## Protein DPCD (Dpcd) in Rattus norvegicus [Q6AYM4]

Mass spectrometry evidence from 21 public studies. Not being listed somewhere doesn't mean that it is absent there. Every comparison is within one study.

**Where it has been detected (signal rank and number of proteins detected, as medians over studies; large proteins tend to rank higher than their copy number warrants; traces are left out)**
• spermatocytes	#560 of 4300 (1 study)
• spermatids	#560 of 4200 (1 study)
• testis	#1500 of 3000 (4 studies, 1100 to 1900)
• Sertoli cells	#2100 of 4400 (1 study)
• heart primordium	#2900 of 7200 (1 study)
• INS-1 832/13 cells	#2100 of 3200 (1 study)
• spinal cord	#3000 of 6600 (3 studies, 2800 to 4200)
• lateral septum	#2500 of 3800 (1 study)
• neurointermediate lobe of pituitary	#3900 of 7400 (2 studies, 3400 to 4400)
• INS-1 cells	#3200 of 5000 (1 study)
• primitive heart tube	#3900 of 7100 (1 study)
• INS-1E cells	#4900 of 10000 (1 study)
• nucleus accumbens	#4000 of 5900 (2 studies, 3100 to 5000)
• hippocampus	#4900 of 8000 (3 studies, 3900 to 5300)

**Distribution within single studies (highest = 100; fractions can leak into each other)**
• testis 100, kidney 14, lung 11
• fractions of INS-1E cells: cytoplasm 100, whole 44, membranes 7, nucleus 5

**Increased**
• angiotumoroid (tumor cells plus microvascular fragments) vs microvascular fragment spheroid, in angiotumoroids of primary rat breast tumor cells co-cultured with adipose-derived microvascular fragments in low-attachment culture vs spheroids of rat adipose-derived microvascular fragments grown in low-attachment culture: 1.6× (n=4)

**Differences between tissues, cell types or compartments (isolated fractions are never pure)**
• cytoplasm vs total lysate, in Rattus norvegicus INS-1E cells: 1.8× higher (n=3)
• membrane fraction vs total lysate, in Rattus norvegicus INS-1E cells: 7.2× lower (n=3)
• nucleus vs total lysate, in Rattus norvegicus INS-1E cells: 8.2× lower (n=3)
• testis vs liver, both fresh frozen, in Rattus norvegicus: quantified only in testis frozen (n=4)
• testis vs kidney, in Rattus norvegicus: 7.2× higher (n=4)